# HMGA1 (High mobility group AT-hook 1) in Bos taurus

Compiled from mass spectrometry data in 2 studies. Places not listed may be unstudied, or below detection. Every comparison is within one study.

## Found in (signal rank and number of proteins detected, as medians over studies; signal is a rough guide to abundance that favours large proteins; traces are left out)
- endometrial epithelial cells — #460 of 1700 (1 study)
- MDBK cells (Bos taurus with Caprine alphaherpesvirus 1) — #1100 of 3100 (1 study)
- MDBK cells — #1400 of 3100 (1 study)